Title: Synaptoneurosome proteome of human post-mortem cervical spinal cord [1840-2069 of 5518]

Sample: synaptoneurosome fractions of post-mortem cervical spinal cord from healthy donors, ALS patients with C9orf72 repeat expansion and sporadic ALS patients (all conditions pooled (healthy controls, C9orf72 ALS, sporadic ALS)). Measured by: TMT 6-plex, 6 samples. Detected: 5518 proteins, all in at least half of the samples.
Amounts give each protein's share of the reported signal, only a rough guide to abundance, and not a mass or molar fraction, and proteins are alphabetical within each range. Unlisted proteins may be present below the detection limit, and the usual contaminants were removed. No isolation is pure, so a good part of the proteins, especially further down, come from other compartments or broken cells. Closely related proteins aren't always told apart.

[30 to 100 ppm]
* AAK1 (AP2-associated protein kinase 1) [Q2M2I8] — usual location: cell membrane and membrane
* AARSD1 (Alanyl-tRNA editing protein Aarsd1) [Q9BTE6] — usual location: cytoplasm
* AASDHPPT (L-aminoadipate-semialdehyde dehydrogenase-phosphopantetheinyl transferase) [Q9NRN7] — usual location: cytoplasm and cytosol
* ABHD11 (sn-1-specific diacylglycerol lipase ABHD11) [Q8NFV4] — usual location: mitochondrion
* ACBD5 (Acyl-CoA-binding domain-containing protein 5) [Q5T8D3] — usual location: peroxisome
* ACBD7 (Acyl-CoA-binding domain-containing protein 7) [Q8N6N7]
* ACSL4 (Long-chain-fatty-acid--CoA ligase 4) [O60488] — usual location: mitochondrion and peroxisome
* ACTR10 (Actin-related protein 10) [Q9NZ32] — usual location: cytoplasm and cytoskeleton
* AFDN (Afadin) [P55196] — usual location: cell junction and adherens junction
* AHCYL2 (Adenosylhomocysteinase 3) [Q96HN2] — usual location: cytoplasm and microsome
* AK2 (Adenylate kinase 2, mitochondrial) [P54819] — usual location: mitochondrion
* ALDH18A1 (Delta-1-pyrroline-5-carboxylate synthase) [P54886] — usual location: mitochondrion
* ANKMY2 (Ankyrin repeat and MYND domain-containing protein 2) [Q8IV38] — usual location: cell projection and cilium
* ANP32B (Acidic leucine-rich nuclear phosphoprotein 32 family member B) [Q92688] — usual location: nucleus and cytoplasm
* APCS (Serum amyloid P-component) [P02743] — usual location: secreted
* ARAP1 (Arf-GAP with Rho-GAP domain, ANK repeat and PH domain-containing protein 1) [Q96P48] — usual location: cytoplasm and Golgi
* ARCN1 (Coatomer subunit delta) [P48444] — usual location: cytoplasm and Golgi
* ARHGAP21 (Rho GTPase-activating protein 21) [Q5T5U3] — usual location: Golgi and cell junction
* ARHGEF2 (Rho guanine nucleotide exchange factor 2) [Q92974] — usual location: cytoplasm and cytoskeleton
* ARHGEF7 (Rho guanine nucleotide exchange factor 7) [Q14155] — usual location: cell junction and focal adhesion
* ARMC1 (Armadillo repeat-containing protein 1) [Q9NVT9] — usual location: cytoplasm and mitochondrion
* ARPC3 (Actin-related protein 2/3 complex subunit 3) [O15145] — usual location: cytoplasm and cytoskeleton
* ATAD3B (ATPase family AAA domain-containing protein 3B) [Q5T9A4] — usual location: mitochondrion
* ATCAY (Caytaxin) [Q86WG3] — usual location: cell projection and axon
* ATP11A (Phospholipid-transporting ATPase IH) [P98196] — usual location: cell membrane and early endosome
* C11orf54 (Ester hydrolase C11orf54) [Q9H0W9] — usual location: nucleus and cytoplasm
* C2CD2 (C2 domain-containing protein 2) [Q9Y426] — usual location: membrane
* CARMIL1 (F-actin-uncapping protein LRRC16A) [Q5VZK9] — usual location: cytoplasm and cytoskeleton
* CAV1 (Caveolin-1) [Q03135] — usual location: Golgi and cell membrane
* CCDC91 (Coiled-coil domain-containing protein 91) [Q7Z6B0] — usual location: membrane and Golgi
* CD99 (CD99 antigen) [P14209] — usual location: membrane
* CDC42EP1 (Cdc42 effector protein 1) [Q00587] — usual location: endomembrane system and cytoplasm
* CDH11 (Cadherin-11) [P55287] — usual location: cell membrane
* CDK5 (Cyclin-dependent kinase 5) [Q00535] — usual location: cytoplasm and nucleus
* CFB (Complement factor B) [P00751] — usual location: secreted and cell surface
* CHCHD6 (MICOS complex subunit MIC25) [Q9BRQ6] — usual location: mitochondrion
* CHMP2A (Charged multivesicular body protein 2a) [O43633] — usual location: late endosome membrane and nucleus
* CHMP2B (Charged multivesicular body protein 2b) [Q9UQN3] — usual location: cytoplasm and cytosol
* CHMP4A (Charged multivesicular body protein 4a) [Q9BY43] — usual location: cytoplasmic vesicle membrane and late endosome membrane
* CHUK (Inhibitor of nuclear factor kappa-B kinase subunit alpha) [O15111] — usual location: cytoplasm and nucleus
* CLINT1 (Clathrin interactor 1) [Q14677] — usual location: cytoplasm and perinuclear region
* CLIP1 (CAP-Gly domain-containing linker protein 1) [P30622] — usual location: cytoplasm and cytoskeleton
* CLPB (Mitochondrial disaggregase) [Q9H078] — usual location: mitochondrion
* CMAS (N-acylneuraminate cytidylyltransferase) [Q8NFW8] — usual location: nucleus
* CNTFR (Ciliary neurotrophic factor receptor subunit alpha) [P26992] — usual location: cell membrane
* CNTNAP4 (Contactin-associated protein-like 4) [Q9C0A0] — usual location: presynaptic cell membrane
* COL14A1 (Collagen alpha-1(XIV) chain) [Q05707] — usual location: secreted and extracellular space
* COPS7A (COP9 signalosome complex subunit 7a) [Q9UBW8] — usual location: cytoplasm and nucleus
* CORO1A (Coronin-1A) [P31146] — usual location: cytoplasm and cytoskeleton
* CRABP1 (Cellular retinoic acid-binding protein 1) [P29762] — usual location: cytoplasm
* CRK (Adapter molecule crk) [P46108] — usual location: cytoplasm and cell membrane
* CSNK2A2 (Casein kinase II subunit alpha') [P19784] — usual location: nucleus and cytoplasm
* CSNK2B (Casein kinase II subunit beta) [P67870] — usual location: nucleus
* CYP27A1 (Sterol 26-hydroxylase, mitochondrial) [Q02318] — usual location: mitochondrion
* CYP4F11 (Cytochrome P450 4F11) [Q9HBI6] — usual location: endoplasmic reticulum and microsome membrane
* CZIB (CXXC motif containing zinc binding protein) [Q9NWV4]
* DAG1 (Dystroglycan 1) [Q14118] — usual location: secreted and extracellular space
* DGUOK (Deoxyguanosine kinase, mitochondrial) [Q16854] — usual location: mitochondrion
* DHRS7 (Dehydrogenase/reductase SDR family member 7) [Q9Y394] — usual location: endoplasmic reticulum
* DHX30 (ATP-dependent RNA helicase DHX30) [Q7L2E3] — usual location: cytoplasm and mitochondrion
* DIRAS2 (GTP-binding protein Di-Ras2) [Q96HU8] — usual location: cell membrane
* DMD (Dystrophin) [P11532] — usual location: cell membrane and sarcolemma
* DMTN (Dematin) [Q08495] — usual location: cytoplasm and cytosol
* DTYMK (Thymidylate kinase) [P23919]
* ECPAS (Proteasome adapter and scaffold protein ECM29) [Q5VYK3] — usual location: endoplasmic reticulum and endosome
* EDF1 (Endothelial differentiation-related factor 1) [O60869] — usual location: cytoplasm and nucleus
* EIF1AX/EIF1AY (Eukaryotic translation initiation factor 1A, X-chromosomal) [P47813] — usual location: cytoplasm
* EIF3E (Eukaryotic translation initiation factor 3 subunit E) [P60228] — usual location: cytoplasm and nucleus
* EIF3H (Eukaryotic translation initiation factor 3 subunit H) [O15372] — usual location: cytoplasm
* ENAH (Protein enabled homolog) [Q8N8S7] — usual location: cytoplasm and cytoskeleton
* ENPP4 (Bis(5'-adenosyl)-triphosphatase ENPP4) [Q9Y6X5] — usual location: cell membrane
* EPHB2 (Ephrin type-B receptor 2) [P29323] — usual location: cell membrane and cell projection
* ERAP1 (Endoplasmic reticulum aminopeptidase 1) [Q9NZ08] — usual location: endoplasmic reticulum
* ERP29 (Endoplasmic reticulum resident protein 29) [P30040] — usual location: endoplasmic reticulum and melanosome
* FAAH (Fatty-acid amide hydrolase 1) [O00519] — usual location: endomembrane system and cytoplasm
* FNTA (Protein farnesyltransferase/geranylgeranyltransferase type-1 subunit alpha) [P49354]
* FRMD5 (FERM domain-containing protein 5) [Q7Z6J6] — usual location: membrane and cell junction
* FUNDC2 (FUN14 domain-containing protein 2) [Q9BWH2] — usual location: mitochondrion and nucleus
* GAA (Lysosomal alpha-glucosidase) [P10253] — usual location: lysosome
* GBA1 (Lysosomal acid glucosylceramidase) [P04062] — usual location: lysosome
* GCLM (Glutamate--cysteine ligase regulatory subunit) [P48507]
* GDPD1 (Lysophospholipase D GDPD1) [Q8N9F7] — usual location: cytoplasm and membrane
* GLIPR2 (Golgi-associated plant pathogenesis-related protein 1) [Q9H4G4] — usual location: Golgi
* GLRX3 (Glutaredoxin-3) [O76003] — usual location: cytoplasm and cytosol
* GPT2 (Alanine aminotransferase 2) [Q8TD30]
* GSTZ1 (Maleylacetoacetate isomerase) [O43708] — usual location: cytoplasm
* GTPBP1 (GTP-binding protein 1) [O00178] — usual location: cytoplasm
* GYG2 (Glycogenin-2) [O15488] — usual location: cytoplasm and nucleus
* H2AZ2/H2AZ1 (Histone H2A.V) [Q71UI9] — usual location: nucleus and chromosome
* HAPLN1 (Hyaluronan and proteoglycan link protein 1) [P10915] — usual location: secreted and extracellular space
* HLA-DPA1 (HLA class II histocompatibility antigen, DP alpha 1 chain) [P20036] — usual location: cell membrane and endoplasmic reticulum
* HMGCL (Hydroxymethylglutaryl-CoA lyase, mitochondrial) [P35914] — usual location: mitochondrion and peroxisome
* HNMT (Histamine N-methyltransferase) [P50135] — usual location: cytoplasm
* HNRNPL (Heterogeneous nuclear ribonucleoprotein L) [P14866] — usual location: nucleus and nucleoplasm
* IMPACT (Protein IMPACT) [Q9P2X3] — usual location: cytoplasm
* INPP5F (Phosphatidylinositide phosphatase SAC2) [Q9Y2H2] — usual location: membrane and clathrin-coated pit
* IPO9 (Importin-9) [Q96P70] — usual location: cytoplasm and nucleus
* ISCA1 (Iron-sulfur cluster assembly 1 homolog, mitochondrial) [Q9BUE6] — usual location: mitochondrion
* ITFG1 (T-cell immunomodulatory protein) [Q8TB96] — usual location: secreted and membrane
* ITGA2 (Integrin alpha-2) [P17301] — usual location: membrane
* ITGB8 (Integrin beta-8) [P26012] — usual location: cell membrane
* ITM2B (Integral membrane protein 2B) [Q9Y287] — usual location: Golgi and cell membrane
* ITPA (Inosine triphosphate pyrophosphatase) [Q9BY32] — usual location: cytoplasm
* JAM3 (Junctional adhesion molecule C) [Q9BX67] — usual location: cell membrane and cell junction
* JMJD7 (Bifunctional peptidase and (3S)-lysyl hydroxylase JMJD7) [P0C870] — usual location: nucleus and cytoplasm
* KDSR (3-ketodihydrosphingosine reductase) [Q06136] — usual location: endoplasmic reticulum
* KPNA6 (Importin subunit alpha-7) [O60684]
* LGI4 (Leucine-rich repeat LGI family member 4) [Q8N135] — usual location: secreted
* LMAN2 (Vesicular integral-membrane protein VIP36) [Q12907] — usual location: endoplasmic reticulum and Golgi
* LMCD1 (LIM and cysteine-rich domains protein 1) [Q9NZU5] — usual location: cytoplasm and nucleus
* LRRC8D (Volume-regulated anion channel subunit LRRC8D) [Q7L1W4] — usual location: cell membrane and endoplasmic reticulum
* LTF (Lactotransferrin) [P02788] — usual location: secreted and cytoplasmic granule
* LYPLA2 (Acyl-protein thioesterase 2) [O95372] — usual location: cytoplasm
* LZIC (Protein LZIC) [Q8WZA0]
* MANF (Mesencephalic astrocyte-derived neurotrophic factor) [P55145] — usual location: secreted and endoplasmic reticulum
* MAP2K4 (Dual specificity mitogen-activated protein kinase kinase 4) [P45985] — usual location: cytoplasm and nucleus
* MAP7D1 (MAP7 domain-containing protein 1) [Q3KQU3] — usual location: cytoplasm and cytoskeleton
* MCTS1 (Malignant T-cell-amplified sequence 1) [Q9ULC4] — usual location: cytoplasm
* MCU (Calcium uniporter protein, mitochondrial) [Q8NE86] — usual location: mitochondrion
* METAP2 (Methionine aminopeptidase 2) [P50579] — usual location: cytoplasm
* MFF (Mitochondrial fission factor) [Q9GZY8] — usual location: mitochondrion and peroxisome
* MIF (Macrophage migration inhibitory factor) [P14174] — usual location: secreted and cytoplasm
* MT-CO3 (Cytochrome c oxidase subunit 3) [P00414] — usual location: mitochondrion
* MTAP (S-methyl-5'-thioadenosine phosphorylase) [Q13126] — usual location: cytoplasm and nucleus
* MTX1 (Metaxin-1) [Q13505] — usual location: membrane and mitochondrion
* NAE1 (NEDD8-activating enzyme E1 regulatory subunit) [Q13564] — usual location: cell membrane
* NDUFS8 (NADH dehydrogenase [ubiquinone] iron-sulfur protein 8, mitochondrial) [O00217] — usual location: mitochondrion
* NEMF (Ribosome quality control complex subunit NEMF) [O60524] — usual location: cytoplasm and cytosol
* NIT1 (Deaminated glutathione amidase) [Q86X76] — usual location: mitochondrion and cytoplasm
* NLRX1 (NLR family member X1) [Q86UT6] — usual location: mitochondrion
* NMRAL1 (NmrA-like family domain-containing protein 1) [Q9HBL8] — usual location: cytoplasm and perinuclear region
* NRBP1 (Nuclear receptor-binding protein) [Q9UHY1] — usual location: cytoplasm and cell cortex
* NRXN3 (Neurexin-3) [Q9Y4C0] — usual location: presynaptic cell membrane
* NT5C (5'(3')-deoxyribonucleotidase, cytosolic type) [Q8TCD5] — usual location: cytoplasm
* NT5C2 (Cytosolic purine 5'-nucleotidase) [P49902] — usual location: cytoplasm and cytosol
* NTRK2 (BDNF/NT-3 growth factors receptor) [Q16620] — usual location: cell membrane and endosome membrane
* NUTF2 (Nuclear transport factor 2) [P61970] — usual location: cytoplasm and cytosol
* ODR4 (Protein odr-4 homolog) [Q5SWX8] — usual location: membrane
* OPA3 (Optic atrophy 3 protein) [Q9H6K4] — usual location: mitochondrion
* OSBPL2 (Oxysterol-binding protein-related protein 2) [Q9H1P3] — usual location: cytoplasm and cytosol
* PACSIN3 (Protein kinase C and casein kinase substrate in neurons protein 3) [Q9UKS6] — usual location: cytoplasm and cell membrane
* PDE4B (3',5'-cyclic-AMP phosphodiesterase 4B) [Q07343] — usual location: cytoplasm and cell membrane
* PDK2 ([Pyruvate dehydrogenase (acetyl-transferring)] kinase isozyme 2, mitochondrial) [Q15119] — usual location: mitochondrion
* PDPK1/PDPK2P (3-phosphoinositide-dependent protein kinase 1) [O15530] — usual location: cytoplasm and nucleus
* PDPR (Pyruvate dehydrogenase phosphatase regulatory subunit, mitochondrial) [Q8NCN5] — usual location: mitochondrion
* PDXP (Chronophin) [Q96GD0] — usual location: cytoplasm and cytosol
* PDZD11 (PDZ domain-containing protein 11) [Q5EBL8] — usual location: secreted and cytoplasm
* PFDN2 (Prefoldin subunit 2) [Q9UHV9] — usual location: nucleus and cytoplasm
* PHKA2 (Phosphorylase b kinase regulatory subunit alpha, liver isoform) [P46019] — usual location: cell membrane
* PHKG1 (Phosphorylase b kinase gamma catalytic chain, skeletal muscle/heart isoform) [Q16816]
* PLCG1 (1-phosphatidylinositol 4,5-bisphosphate phosphodiesterase gamma-1) [P19174] — usual location: cell projection and lamellipodium
* PMFBP1 (Polyamine-modulated factor 1-binding protein 1) [Q8TBY8] — usual location: cell projection and cilium
* PMPCA (Mitochondrial-processing peptidase subunit alpha) [Q10713] — usual location: mitochondrion
* PPOX (Protoporphyrinogen oxidase) [P50336] — usual location: mitochondrion
* PPP2R5A (Serine/threonine-protein phosphatase 2A 56 kDa regulatory subunit alpha isoform) [Q15172] — usual location: cytoplasm and nucleus
* PPP2R5B (Serine/threonine-protein phosphatase 2A 56 kDa regulatory subunit beta isoform) [Q15173] — usual location: cytoplasm
* PPP6C (Serine/threonine-protein phosphatase 6 catalytic subunit) [O00743] — usual location: mitochondrion and cytoplasm
* PRKACA (cAMP-dependent protein kinase catalytic subunit alpha) [P17612] — usual location: cytoplasm and cell membrane
* PSMA4 (Proteasome subunit alpha type-4) [P25789] — usual location: cytoplasm and nucleus
* PSMD10 (26S proteasome non-ATPase regulatory subunit 10) [O75832] — usual location: cytoplasm and nucleus
* PTPRC (Receptor-type tyrosine-protein phosphatase C) [P08575] — usual location: cell membrane and membrane raft
* PTPRE (Receptor-type tyrosine-protein phosphatase epsilon) [P23469] — usual location: cell membrane and cytoplasm
* PTPRN (Receptor-type tyrosine-protein phosphatase-like N) [Q16849] — usual location: membrane and cytoplasmic vesicle
* RAB33A (Ras-related protein Rab-33A) [Q14088] — usual location: cell membrane
* RAB33B (Ras-related protein Rab-33B) [Q9H082] — usual location: Golgi and preautophagosomal structure membrane
* REEP1 (Receptor expression-enhancing protein 1) [Q9H902] — usual location: membrane and mitochondrion
* RHOT1 (Mitochondrial Rho GTPase 1) [Q8IXI2] — usual location: mitochondrion
* RMND1 (Required for meiotic nuclear division protein 1 homolog) [Q9NWS8] — usual location: mitochondrion
* RPL10/RPL10L (Large ribosomal subunit protein uL16) [P27635] — usual location: cytoplasm
* RPL35 (Large ribosomal subunit protein uL29) [P42766] — usual location: cytoplasm
* RPS15A (Small ribosomal subunit protein uS8) [P62244] — usual location: cytoplasm and nucleus
* RPS18 (Small ribosomal subunit protein uS13) [P62269] — usual location: cytoplasm
* RPS25 (Small ribosomal subunit protein eS25) [P62851] — usual location: cytoplasm
* SARM1 (NAD(+) hydrolase SARM1) [Q6SZW1] — usual location: cytoplasm and cell projection
* SCN4B (Sodium channel regulatory subunit beta-4) [Q8IWT1] — usual location: cell membrane
* SCO1 (Protein SCO1 homolog, mitochondrial) [O75880] — usual location: mitochondrion
* SCRIB (Protein scribble homolog) [Q14160] — usual location: cell membrane and cell junction
* SDCBP (Syntenin-1) [O00560] — usual location: cell junction and focal adhesion
* SEC23A (Protein transport protein Sec23A) [Q15436] — usual location: cytoplasmic vesicle and copii-coated vesicle membrane
* SEL1L (Protein sel-1 homolog 1) [Q9UBV2] — usual location: endoplasmic reticulum
* SERPINC1 (Antithrombin-III) [P01008] — usual location: secreted and extracellular space
* SERPING1 (Plasma protease C1 inhibitor) [P05155] — usual location: secreted
* SH3KBP1 (SH3 domain-containing kinase-binding protein 1) [Q96B97] — usual location: cytoplasm and cytoskeleton
* SLC27A4 (Long-chain fatty acid transport protein 4) [Q6P1M0] — usual location: endoplasmic reticulum
* SLC27A6 (Long-chain fatty acid transport protein 6) [Q9Y2P4] — usual location: cell membrane and sarcolemma
* SLC6A9 (Sodium- and chloride-dependent glycine transporter 1) [P48067] — usual location: cell membrane
* SLC8A1 (Sodium/calcium exchanger 1) [P32418] — usual location: cell membrane
* SNAP23 (Synaptosomal-associated protein 23) [O00161] — usual location: cell membrane and synapse
* SRP14 (Signal recognition particle 14 kDa protein) [P37108] — usual location: cytoplasm
* SSBP1 (Single-stranded DNA-binding protein, mitochondrial) [Q04837] — usual location: mitochondrion
* STAMBP (STAM-binding protein) [O95630] — usual location: nucleus and membrane
* STX2 (Syntaxin-2) [P32856] — usual location: membrane
* STXBP5 (Syntaxin-binding protein 5) [Q5T5C0] — usual location: cytoplasm and cell membrane
* SULT4A1 (Sulfotransferase 4A1) [Q9BR01] — usual location: cytoplasm
* SWAP70 (Switch-associated protein 70) [Q9UH65] — usual location: cytoplasm and cell membrane
* SYN3 (Synapsin-3) [O14994] — usual location: cytoplasmic vesicle and secretory vesicle
* SYNGR3 (Synaptogyrin-3) [O43761] — usual location: cytoplasmic vesicle and secretory vesicle
* TAOK1 (Serine/threonine-protein kinase TAO1) [Q7L7X3] — usual location: cytoplasm
* TARS3 (Threonine--tRNA ligase 2, cytoplasmic) [A2RTX5] — usual location: cytoplasm and nucleus
* TAX1BP3 (Tax1-binding protein 3) [O14907] — usual location: cytoplasm and nucleus
* TBCE (Tubulin-specific chaperone E) [Q15813] — usual location: cytoplasm and cytoskeleton
* TBK1 (Serine/threonine-protein kinase TBK1) [Q9UHD2] — usual location: cytoplasm
* TBRG4 (FAST kinase domain-containing protein 4) [Q969Z0] — usual location: mitochondrion
* THEM6 (Protein THEM6) [Q8WUY1] — usual location: secreted
* TMED9 (Transmembrane emp24 domain-containing protein 9) [Q9BVK6] — usual location: endoplasmic reticulum and Golgi
* TMEM163 (Transmembrane protein 163) [Q8TC26] — usual location: cytoplasmic vesicle and secretory vesicle
* TMEM65 (Transmembrane protein 65) [Q6PI78] — usual location: cell membrane and mitochondrion
* TMLHE (Trimethyllysine dioxygenase, mitochondrial) [Q9NVH6] — usual location: mitochondrion
* TNPO2 (Transportin-2) [O14787] — usual location: cytoplasm and nucleus
* TOM1L2 (TOM1-like protein 2) [Q6ZVM7]
* TOP2B (DNA topoisomerase 2-beta) [Q02880] — usual location: nucleus and nucleolus
* TPH2 (Tryptophan 5-hydroxylase 2) [Q8IWU9]
* TRAPPC11 (Trafficking protein particle complex subunit 11) [Q7Z392] — usual location: Golgi
* TRAPPC8 (Trafficking protein particle complex subunit 8) [Q9Y2L5] — usual location: Golgi
* TSC1 (Hamartin) [Q92574] — usual location: lysosome and cytoplasm
* TSFM (Elongation factor Ts, mitochondrial) [P43897] — usual location: mitochondrion
* TUBG2/TUBG1 (Tubulin gamma-2 chain) [Q9NRH3] — usual location: cytoplasm and cytoskeleton
* UBE2V1 (Ubiquitin-conjugating enzyme E2 variant 1) [Q13404] — usual location: nucleus
* UBL3 (Ubiquitin-like protein 3) [O95164] — usual location: cell membrane
* UBQLN2 (Ubiquilin-2) [Q9UHD9] — usual location: cytoplasm and nucleus
* UMPS (Uridine 5'-monophosphate synthase) [P11172]
* UQCR10 (Cytochrome b-c1 complex subunit 9) [Q9UDW1] — usual location: mitochondrion
* VBP1 (Prefoldin subunit 3) [P61758] — usual location: cytoplasm and nucleus
* VCPIP1 (Deubiquitinating protein VCPIP1) [Q96JH7] — usual location: nucleus and cytoplasm
* VPS33B (Vacuolar protein sorting-associated protein 33B) [Q9H267] — usual location: late endosome membrane and lysosome
* VPS39 (Vam6/Vps39-like protein) [Q96JC1] — usual location: cytoplasm and lysosome
* VPS52 (Vacuolar protein sorting-associated protein 52 homolog) [Q8N1B4] — usual location: Golgi and endosome membrane
* WDFY1 (WD repeat and FYVE domain-containing protein 1) [Q8IWB7] — usual location: early endosome
* WIPI2 (WD repeat domain phosphoinositide-interacting protein 2) [Q9Y4P8] — usual location: preautophagosomal structure membrane
* YWHAB (14-3-3 protein beta/alpha) [P31946] — usual location: cytoplasm and melanosome